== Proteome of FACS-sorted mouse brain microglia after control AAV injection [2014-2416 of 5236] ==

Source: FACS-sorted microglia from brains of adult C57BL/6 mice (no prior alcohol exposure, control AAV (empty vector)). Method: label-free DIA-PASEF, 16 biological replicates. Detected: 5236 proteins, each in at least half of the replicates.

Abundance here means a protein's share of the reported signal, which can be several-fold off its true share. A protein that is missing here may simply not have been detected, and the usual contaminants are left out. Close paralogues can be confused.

rank,symbol,accession,abundance (ppm),seen_in
2014,Scrn3,Q3TMH2,73,16/16
2015,Wapl,Q65Z40,73,16/16
2016,Stoml2,Q99JB2,73,16/16
2017,Sec61a1,P61620,73,16/16
2018,Nip7,Q9CXK8,72,16/16
2019,Iws1,Q8C1D8,72,16/16
2020,Arhgap30,Q640N3,72,15/16
2021,Ipo5,Q8BKC5,72,16/16
2022,Foxk1,P42128,72,16/16
2023,Gpm6a,P35802,72,16/16
2024,Nae1,Q8VBW6,72,16/16
2025,Bpnt1,Q9Z0S1,72,16/16
2026,Etf1,Q8BWY3,72,16/16
2027,Ssbp2,Q9CYZ8,72,14/16
2028,Zcchc8,Q9CYA6,72,16/16
2029,Nploc4,P60670,72,16/16
2030,Preb,Q9WUQ2,72,16/16
2031,Ephx1,Q9D379,72,16/16
2032,Rbbp5,Q8BX09,72,16/16
2033,Tbc1d5,Q80XQ2,72,16/16
2034,Ctr9,Q62018,72,16/16
2035,Cuedc2,Q9CXX9,72,16/16
2036,Pithd1,Q8BWR2,72,16/16
2037,Ipo7,Q9EPL8,72,16/16
2038,Syk,P48025,71,15/16
2039,Itgb3,O54890,71,15/16
2040,Clybl,Q8R4N0,71,16/16
2041,Pabpc4,A3KFU5,71,16/16
2042,Rhob,P62746,71,16/16
2043,Srrm1,Q52KI8,71,16/16
2044,Arfip1,G5E8V9,71,16/16
2045,Pitrm1,Q8K411,71,16/16
2046,Tlr9,Q9EQU3,71,15/16
2047,Fam136a,Q9CR98,71,16/16
2048,Paf1,Q8K2T8,71,16/16
2049,Diaph2,O70566,71,16/16
2050,Zfhx3,Q61329,71,16/16
2051,Golga5,Q9QYE6,71,16/16
2052,Timm9,Q9WV98,71,16/16
2053,Tor1b,Q9ER41,71,16/16
2054,Dnajc7,Q9QYI3,71,16/16
2055,Trmt2a,Q8BNV1,71,16/16
2056,Borcs7,Q9CRC6,71,16/16
2057,Cisd2,Q9CQB5,71,16/16
2058,Nfs1,Q9Z1J3,71,16/16
2059,Phf3,B2RQG2,70,16/16
2060,Ppm1b,P36993,70,16/16
2061,Rbm6,S4R1W5,70,16/16
2062,Usf2,Q64705,70,16/16
2063,Ddx19a,Q61655,70,16/16
2064,Prxl2a,Q9CYH2,70,16/16
2065,Ist1,Q9CX00,70,16/16
2066,Huwe1,Q7TMY8,70,16/16
2067,Bcl2l13,P59017,70,16/16
2068,Prex1,Q69ZK0,70,16/16
2069,Abcf1,Q6P542,70,16/16
2070,Mrpl39,Q9JKF7,70,16/16
2071,Bola1,Q9D8S9,70,16/16
2072,Dennd10,Q9D8N2,70,16/16
2073,Wdr33,Q8K4P0,70,16/16
2074,Ube2z,Q3UE37,70,16/16
2075,Top2b,Q64511,70,16/16
2076,Nfkb1,P25799,70,16/16
2077,Sncb,Q91ZZ3,70,14/16
2078,Creg1,O88668,70,16/16
2079,Hdac3,O88895,70,16/16
2080,Nup205,A0A0J9YUD5,70,16/16
2081,Cep135,Q6P5D4,70,16/16
2082,Naa50,Q6PGB6,70,16/16
2083,Fdxr,Q61578,70,16/16
2084,Tomm40,Q9QYA2,70,16/16
2085,Zmiz1,Q6P1E1,70,16/16
2086,Grhpr,Q91Z53,70,16/16
2087,Pitpnb,P53811,70,16/16
2088,Syn1,O88935,70,16/16
2089,Cd48,P18181,69,15/16
2090,Ganc,Q8BVW0,69,16/16
2091,Tmed2,Q9R0Q3,69,16/16
2092,Ufsp2,Q99K23,69,16/16
2093,Mff,Q6PCP5,69,16/16
2094,Ppp1r18,Q8BQ30,69,16/16
2095,Sypl1,O09117,69,12/16
2096,Copg2,Q9QXK3,69,16/16
2097,Triap1,Q9D8Z2,69,16/16
2098,Paip1,Q8VE62,69,16/16
2099,Acot2,Q9QYR9,69,16/16
2100,Srprb,P47758,69,16/16
2101,Acsl1,P41216,69,16/16
2102,Icam1,P13597,69,16/16
2103,Pecr,Q99MZ7,69,16/16
2104,Gart,Q64737,68,16/16
2105,Itpa,Q9D892,68,16/16
2106,Ap3s1,Q9DCR2,68,16/16
2107,Prpf38b,Q80SY5,68,16/16
2108,Csrp1,P97315,68,16/16
2109,Mad2l1,Q9Z1B5,68,16/16
2110,Gga1,Q8R0H9,68,16/16
2111,Crat,P47934,68,16/16
2112,Uqcrh,P99028,68,16/16
2113,Mix23,Q8R3Q6,68,16/16
2114,Mars1,Q68FL6,68,16/16
2115,Dctn1,O08788,68,16/16
2116,Rab21,P35282,68,16/16
2117,Vma22,Q8VE99,68,16/16
2118,Kif13b,A0A286YCV9,68,16/16
2119,Ap1m1,P35585,68,16/16
2120,Ncoa3,O09000,68,15/16
2121,Nup37,Q9CWU9,68,16/16
2122,Smap1,Q91VZ6,68,16/16
2123,Gbp7,Q91Z40,67,16/16
2124,Gcn1,E9PVA8,67,16/16
2125,Zyx,Q62523,67,16/16
2126,Exoc8,Q6PGF7,67,16/16
2127,Add1,Q9QYC0,67,16/16
2128,Man1a2,P39098,67,16/16
2129,Clip1,Q922J3,67,16/16
2130,Zc3h14,Q8BJ05,67,16/16
2131,Sf3b4,Q8QZY9,67,13/16
2132,Atrx,Q61687,67,16/16
2133,Tgfbr1,Q64729,67,15/16
2134,Arfgap2,Q99K28,67,16/16
2135,Plekho1,Q9JIY0,67,15/16
2136,Rock1,P70335,67,16/16
2137,Bcap29,Q61334,67,16/16
2138,Ubl4a,P21126,67,16/16
2139,Scly,Q9JLI6,67,16/16
2140,Trappc6b,Q9D289,67,16/16
2141,Samm50,Q8BGH2,67,16/16
2142,Eps15,P42567,67,16/16
2143,Dock4,P59764,67,16/16
2144,Isca2,Q9DCB8,67,16/16
2145,Pggt1b,Q8BUY9,67,16/16
2146,Pin1,Q9QUR7,67,16/16
2147,Hgs,Q99LI8,67,16/16
2148,Cpsf3,Q9QXK7,67,16/16
2149,Plaa,P27612,66,16/16
2150,Dnajb1,Q9QYJ3,66,16/16
2151,Cbll1,Q9JIY2,66,15/16
2152,Pam16,Q9CQV1,66,16/16
2153,Fnta,Q61239,66,16/16
2154,Pmpcb,Q9CXT8,66,16/16
2155,Ubxn2b,Q0KL01,66,16/16
2156,Vcl,Q64727,66,16/16
2157,Tet1,Q3URK3,66,8/16
2158,Srp9,P49962,66,16/16
2159,Sp110,Q8BVK9,66,15/16
2160,Cdkn2aipnl,Q9D211,66,16/16
2161,Exosc4,Q921I9,66,16/16
2162,Chchd6,Q91VN4,66,16/16
2163,Gfus,P23591,66,16/16
2164,Prp4k,Q61136,66,16/16
2165,Bnip3l,Q9Z2F7,66,15/16
2166,Rcsd1,Q3UZA1,66,15/16
2167,Atp6v1d,P57746,66,16/16
2168,Lsm12,Q9D0R8,66,16/16
2169,Rad21,Q61550,66,16/16
2170,Mbd3,Q9Z2D8,66,16/16
2171,Rab8a,P55258,66,16/16
2172,Akap8l,Q9R0L7,66,16/16
2173,Ndufv3,Q3U422,65,16/16
2174,Cpt2,P52825,65,16/16
2175,Wdr37,Q8CBE3,65,16/16
2176,Smarcc1,P97496,65,16/16
2177,Ncald,Q91X97,65,16/16
2178,Hmgcl,P38060,65,16/16
2179,Me2,Q99KE1,65,16/16
2180,Pbdc1,Q9D0B6,65,16/16
2181,Tubb6,Q922F4,65,16/16
2182,Stx1b,P61264,65,16/16
2183,Adsl,P54822,65,16/16
2184,Mia2,Q91ZV0,65,16/16
2185,Nit2,Q9JHW2,65,16/16
2186,Wdfy1,E9Q4P1,65,16/16
2187,Nudcd2,Q9CQ48,65,16/16
2188,Tp53bp1,P70399,65,16/16
2189,Prkcg,P63318,65,16/16
2190,Rdh14,Q9ERI6,65,16/16
2191,Pgm3,Q9CYR6,65,16/16
2192,Sec16a,E9QAT4,65,16/16
2193,Mertk,Q60805,65,16/16
2194,Cul5,Q9D5V5,65,16/16
2195,Trim12c,D3Z3L3,65,16/16
2196,Stxbp5,Q8K400,65,16/16
2197,Pcbd2,Q9CZL5,65,16/16
2198,Mepce,Q8K3A9,65,16/16
2199,Dlgap4,B1AZP2,65,16/16
2200,Mier1,Q5UAK0,65,16/16
2201,Map3k3,Q61084,65,10/16
2202,Faim,Q9WUD8,65,16/16
2203,Selenot,P62342,65,16/16
2204,Itsn2,Q9Z0R6,64,16/16
2205,Exosc9,Q9JHI7,64,16/16
2206,Nck1,Q99M51,64,16/16
2207,Rbbp7,Q60973,64,16/16
2208,Cbx8,Q9QXV1,64,16/16
2209,Atad3a,Q925I1,64,16/16
2210,Mia3,Q8BI84,64,16/16
2211,Ppp2r2a,Q6P1F6,64,16/16
2212,Atp2b1,G5E829,64,16/16
2213,Sh3glb2,Q8R3V5,64,16/16
2214,Znf593,Q9DB42,64,16/16
2215,Stx8,O88983,64,16/16
2216,Selenof,Q9ERR7,64,15/16
2217,Ccnk,O88874,64,16/16
2218,Strn,O55106,64,16/16
2219,Rabep2,Q91WG2,64,16/16
2220,Casp3,P70677,64,16/16
2221,C1d,O35473,64,14/16
2222,Mpi,Q924M7,64,16/16
2223,Ppme1,Q8BVQ5,63,16/16
2224,Slc15a4,Q91W98,63,16/16
2225,Sptbn1,Q62261,63,16/16
2226,Atp6ap1,Q9R1Q9,63,16/16
2227,Trmt5,Q9D0C4,63,16/16
2228,Alg5,Q9DB25,63,16/16
2229,Trappc4,Q9ES56,63,16/16
2230,Pdlim5,Q8CI51,63,16/16
2231,Ube2h,P62257,63,16/16
2232,Hdhd2,Q3UGR5,63,16/16
2233,Mboat7,Q8CHK3,63,13/16
2234,Hira,Q61666,63,16/16
2235,Xrcc5,P27641,63,16/16
2236,Ctbs,Q8R242,63,16/16
2237,Myo1f,P70248,63,16/16
2238,Saraf,Q8R3Q0,63,16/16
2239,Synj2bp,Q9D6K5,63,16/16
2240,Prps2,Q9CS42,63,16/16
2241,Nipsnap3b,Q9CQE1,63,16/16
2242,Rsrc2,A2RTL5,63,16/16
2243,Sec23a,Q01405,63,16/16
2244,Ankhd1,E9PUR0,63,16/16
2245,Bloc1s1,O55102,63,16/16
2246,Aqr,Q8CFQ3,62,16/16
2247,Tmx4,Q8C0L0,62,16/16
2248,Nadk2,Q8C5H8,62,16/16
2249,Exoc7,O35250,62,16/16
2250,Bmp2k,Q91Z96,62,16/16
2251,Mtx2,O88441,62,16/16
2252,Gapvd1,Q6PAR5,62,16/16
2253,Afg2a,Q3UMC0,62,16/16
2254,Pxn,Q8VI36,62,16/16
2255,Terf2ip,Q91VL8,62,16/16
2256,RtcA,Q9D7H3,62,16/16
2257,Fam162a,Q9D6U8,62,16/16
2258,Ppp4r3a,Q6P2K6,62,16/16
2259,Glmp,Q9JHJ3,62,15/16
2260,Cars1,Q9ER72,62,16/16
2261,Rars1,Q9D0I9,62,16/16
2262,Afg3l2,Q8JZQ2,62,16/16
2263,Nelfa,Q8BG30,62,16/16
2264,Dok3,Q9QZK7,62,16/16
2265,Prkab1,Q9R078,62,16/16
2266,Spart,Q8R1X6,62,16/16
2267,Fchsd2,Q3USJ8,62,16/16
2268,Ndufa8,Q9DCJ5,61,15/16
2269,Armc1,Q9D7A8,61,15/16
2270,Tpp2,Q64514,61,16/16
2271,Ap1g1,P22892,61,16/16
2272,Pole3,Q9JKP7,61,16/16
2273,Map2k6,P70236,61,16/16
2274,Snrpd1,P62315,61,16/16
2275,Trip11,E9Q512,61,16/16
2276,Chrac1,Q9JKP8,61,16/16
2277,Mmgt1,Q8K273,61,16/16
2278,Tbl1x,Q9QXE7,61,16/16
2279,Cnot3,Q8K0V4,61,16/16
2280,Fadd,Q61160,61,16/16
2281,Morc3,F7BJB9,61,15/16
2282,Rwdd1,Q9CQK7,61,16/16
2283,Zc3h13,E9Q784,61,16/16
2284,Slirp,Q9D8T7,61,16/16
2285,Ergic3,Q9CQE7,61,16/16
2286,Yeats4,Q9CR11,61,16/16
2287,Snx17,Q8BVL3,60,16/16
2288,Sowahc,Q8C0J6,60,16/16
2289,Eef1e1,Q9D1M4,60,16/16
2290,Gpkow,Q56A08,60,16/16
2291,Gmip,Q6PGG2,60,15/16
2292,Arhgef2,Q60875,60,16/16
2293,Clns1a,Q61189,60,16/16
2294,Cstf2t,Q8C7E9,60,16/16
2295,Nherf1,P70441,60,16/16
2296,Clcc1,Q99LI2,60,16/16
2297,Bcat2,O35855,60,16/16
2298,Vps33a,Q9D2N9,60,16/16
2299,N4bp2l2,Q8JZS6,60,12/16
2300,Spag7,Q7TNE3,60,16/16
2301,Bax,Q07813,60,16/16
2302,Pdcl3,Q8BVF2,60,16/16
2303,Dpm1,O70152,60,16/16
2304,Sparc,P07214,60,13/16
2305,Cln5,Q3UMW8,60,16/16
2306,Ttc38,A3KMP2,60,16/16
2307,Impdh2,P24547,60,16/16
2308,Thap11,Q9JJD0,60,16/16
2309,Rap2a,Q80ZJ1,60,16/16
2310,Magt1,Q9CQY5,60,16/16
2311,Ubqln4,Q99NB8,60,16/16
2312,Mapkapk2,P49138,60,16/16
2313,Bag6,Q9Z1R2,60,16/16
2314,Wtap,Q9ER69,60,16/16
2315,Xpnpep1,Q6P1B1,59,16/16
2316,Rheb,Q921J2,59,16/16
2317,Irf3,P70671,59,16/16
2318,Caap1,Q8VDY9,59,13/16
2319,Atp6ap2,Q9CYN9,59,16/16
2320,Gabarapl2,P60521,59,16/16
2321,Tfip11,Q9ERA6,59,16/16
2322,Tars1,Q9D0R2,59,16/16
2323,Sfswap,Q3USH5,59,16/16
2324,Pmpca,Q9DC61,59,16/16
2325,Prcc,Q9EQC8,59,16/16
2326,Pcif1,P59114,59,16/16
2327,Coasy,Q9DBL7,59,16/16
2328,Mcur1,Q9CXD6,59,16/16
2329,Ubxn7,Q6P5G6,59,16/16
2330,Ahctf1,Q8CJF7,59,16/16
2331,Fhl3,Q9R059,59,15/16
2332,Klc1,O88447,59,16/16
2333,Acap2,Q6ZQK5,59,16/16
2334,Mthfd1l,Q3V3R1,59,16/16
2335,Nelfb,Q8C4Y3,59,16/16
2336,Gps2,Q921N8,59,16/16
2337,Mpdu1,Q9R0Q9,59,16/16
2338,Ermp1,Q3UVK0,59,16/16
2339,Dst,Q91ZU6,59,16/16
2340,Slc44a2,Q8BY89,59,16/16
2341,Dido1,Q8C9B9,58,16/16
2342,Exosc10,P56960,58,16/16
2343,Vps26b,Q8C0E2,58,16/16
2344,Daglb,Q91WC9,58,16/16
2345,Sp3,O70494,58,16/16
2346,Atxn10,P28658,58,16/16
2347,Nfatc1,O88942,58,16/16
2348,Ttc1,Q91Z38,58,16/16
2349,Tmco1,Q921L3,58,16/16
2350,Mmab,Q9D273,58,16/16
2351,Adnp,Q9Z103,58,16/16
2352,Cbr4,Q91VT4,58,16/16
2353,Cdkn2c,Q60772,58,16/16
2354,Sec24b,Q80ZX0,58,16/16
2355,Tmem201,A2A8U2,58,16/16
2356,Tsr2,Q8C8T8,58,16/16
2357,Ifi204,P0DOV2,58,16/16
2358,Pum1,Q80U78,58,16/16
2359,Dazap1,Q9JII5,58,16/16
2360,Gss,P51855,58,16/16
2361,Slk,O54988,58,16/16
2362,Arhgef6,Q8K4I3,58,16/16
2363,Rbm7,Q9CQT2,58,16/16
2364,Qars1,Q8BML9,58,16/16
2365,Atp6v1e1,P50518,58,16/16
2366,Tanc2,A2A690,58,16/16
2367,Uba7,Q9DBK7,58,15/16
2368,Mrps23,Q8VE22,58,16/16
2369,Mre11,Q61216,58,16/16
2370,Fech,P22315,58,16/16
2371,Mef2c,Q8CFN5,58,15/16
2372,Mthfd1,Q922D8,58,16/16
2373,Hm13,Q9D8V0,58,16/16
2374,Vps35l,Q8BWQ6,58,16/16
2375,Zc3hav1,Q3UPF5,58,16/16
2376,Parp3,Q3ULW8,58,16/16
2377,Syn2,Q64332,58,16/16
2378,Cmpk2,Q3U5Q7,58,16/16
2379,Naglu,O88325,58,16/16
2380,Oard1,Q8R5F3,57,16/16
2381,Acp6,Q8BP40,57,16/16
2382,Tars2,Q3UQ84,57,16/16
2383,Plxdc2,Q9DC11,57,16/16
2384,Serpinb9,O08797,57,16/16
2385,Galnt7,Q80VA0,57,16/16
2386,Dnajb4,Q9D832,57,16/16
2387,Adk,P55264,57,16/16
2388,Mettl3,Q8C3P7,57,16/16
2389,Psme3ip1,Q91WE2,57,13/16
2390,Ncor1,Q60974,57,16/16
2391,Sfxn1,Q99JR1,57,16/16
2392,Omg,Q63912,57,16/16
2393,Ebp,P70245,57,16/16
2394,Lgals1,P16045,57,16/16
2395,Becn1,O88597,57,16/16
2396,Pak1,O88643,57,16/16
2397,Arhgap22,Q8BL80,57,15/16
2398,Pik3cg,Q9JHG7,57,15/16
2399,Letm1,Q9Z2I0,57,16/16
2400,Ppil4,Q9CXG3,57,16/16
2401,Cdkn1b,P46414,57,16/16
2402,Uchl1,Q9R0P9,57,16/16
2403,Bet1,O35623,57,16/16
2404,Fam91a1,Q3UVG3,57,16/16
2405,Cbfb,Q08024,57,16/16
2406,Rrp9,Q91WM3,56,16/16
2407,Eif4a2,P10630,56,16/16
2408,Syt1,P46096,56,16/16
2409,Strn3,Q9ERG2,56,16/16
2410,Chtop,Q9CY57,56,16/16
2411,Gnai3,Q9DC51,56,16/16
2412,Sfxn5,Q925N0,56,16/16
2413,Tes,P47226,56,16/16
2414,Septin8,Q8CHH9,56,16/16
2415,Sdcbp,O08992,56,16/16
2416,Osbpl9,A2A8Z1,56,16/16